Adrenocortical dysplasia protein (Acd), Mus musculus [Q5EE38]

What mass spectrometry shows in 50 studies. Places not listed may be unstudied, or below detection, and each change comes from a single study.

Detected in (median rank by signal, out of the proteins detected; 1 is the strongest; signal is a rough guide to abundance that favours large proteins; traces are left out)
- MIN6 cells | no. 1900 of 8300 (1 study)
- microglia | no. 2800 of 8300 (2 studies, 750 to 4900)
- full-grown oocytes | no. 2400 of 4200 (1 study)
- round spermatids | no. 3300 of 6100 (2 studies, 3200 to 3300)
- embryonic stem cells | no. 3400 of 6100 (7 studies, 2200 to 4800)
- mini-oocytes | no. 3400 of 6000 (1 study)
- pluripotent stem cells | no. 3700 of 7000 (1 study)
- hepatoma cells | no. 4300 of 8600 (1 study)
- glomeruli | no. 4700 of 9700 (1 study)
- neural progenitor cells | no. 3800 of 6300 (1 study)
- testis | no. 4500 of 8600 (3 studies, 3300 to 5700)
- late 1-cell embryo | no. 3500 of 5200 (2 studies, 3300 to 3700)
- CD4+ T cells | no. 4000 of 6900 (2 studies)
- activated B cells | no. 4400 of 7800 (2 studies, 4200 to 4600)
- spermatocytes | no. 4200 of 7000 (1 study)
- spinal cord | no. 4200 of 6900 (1 study)
- B cells | no. 4200 of 6800 (2 studies, 4000 to 4400)
- CD8+ T cells | no. 4300 of 7000 (6 studies, 1400 to 4900)
- mIMCD3 cells | no. 3800 of 5400 (1 study)
- spinal cord macrophages | no. 4900 of 8400 (1 study)
- spermatogonia | no. 4700 of 7300 (1 study)
- retina | no. 4800 of 7300 (1 study)
- ovary | no. 5100 of 7900 (1 study)
- liver | no. 5000 of 7200 (1 study)
- embryonic fibroblasts | no. 5400 of 8200 (3 studies, 1100 to 5600)

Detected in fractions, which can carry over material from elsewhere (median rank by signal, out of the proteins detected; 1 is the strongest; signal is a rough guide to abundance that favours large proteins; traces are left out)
- pluripotent stem cells, chromatin | no. 1500 of 5600 (1 study)
- embryonic stem cells, chromatin | no. 2000 of 7900 (1 study)

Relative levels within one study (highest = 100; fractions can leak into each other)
- fractions of neural stem cells: nucleus 100, whole 44, cytosol 35

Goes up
- mouse embryonic fibroblasts and early iPSC colonies during reprogramming with Yamanaka factors | day 3 vs day 0 of reprogramming, CYLD-deficient | 2.1-fold (n=3)
- chromatin purified by SPACE from 46C mouse embryonic stem cells | 2i + LIF medium vs serum + LIF medium | 2-fold (n=2)
- 46C mouse embryonic stem cells | 2i + LIF medium vs serum + LIF medium | 1.6-fold (n=2)
- mouse oocytes and preimplantation embryos | late 1-cell embryo vs MII oocyte | 1.8-fold (n=3)

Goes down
- primary B cells from mouse lymph nodes | activated vs naive | 2.9-fold (n=3)
- B cells purified from lymph nodes of adult C57BL/6 mice | anti-CD40 + IL-4 (40 h) vs naive | 2.7-fold (n=3)
- B cells purified from lymph nodes of adult C57BL/6 mice | anti-IgM + anti-CD40 + IL-4 (40 h) vs naive | 2-fold (n=3)
- kidney of C57BL/6J mice | 4 weeks vs 1 week of age | 1.7-fold (n=10)
- oocyte-like cells (mini-oocytes) induced in culture from mouse embryonic stem cells vs fully grown oocytes collected from ovaries of mice | 4F mini-oocytes (day 21) vs in vivo fully grown oocytes | 1.6-fold (n=3)
- oocyte-like cells (mini-oocytes) induced in culture from mouse embryonic stem cells vs fully grown oocytes collected from ovaries of mice | 8F mini-oocytes (day 21) vs in vivo fully grown oocytes | 2.5-fold (n=3)

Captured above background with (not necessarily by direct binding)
- streptavidin pull-downs of nuclear lysates from mouse embryonic stem cells expressing BASU-tagged constructs | CBX1 reader-BASU pull-down vs nuclear BASU alone | 9.3-fold (n=4)
- streptavidin pull-downs after antibody-targeted ProtA-Turbo biotinylation in mouse embryonic stem cells | H3K9me3-targeted ProtA-Turbo vs IgG-targeted control, in Suv39h wild-type cells | 2.3-fold (n=2)
- streptavidin pull-downs after antibody-targeted ProtA-Turbo biotinylation in mouse embryonic stem cells | H3K9me3-targeted ProtA-Turbo vs IgG-targeted control, in Suv39h1/2 double knockout cells | 3.1-fold (n=3)
- ChIP pull-downs of crosslinked chromatin from mouse R1E embryonic stem cells | TRF2 ChIP vs IgG ChIP | quantified only in TRF2 ChIP (n=4)
- ChIP pull-downs of crosslinked chromatin from mouse liver | TRF2 ChIP vs IgG ChIP | quantified only in TRF2 ChIP (n=4)

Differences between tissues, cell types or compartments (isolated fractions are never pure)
- mouse neural stem cells | nucleus vs whole cell input | 2.3-fold higher (n=4)
- mouse neural stem cells | nucleus vs cytosol | 2.8-fold higher (n=4)

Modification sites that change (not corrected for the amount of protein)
- S313 phosphorylation (Q5EE38): mouse Ba/F3 pro-B cells expressing JAK2 | JAK2 V617F vs wild-type JAK2, both untreated | 2.6-fold higher (n=4)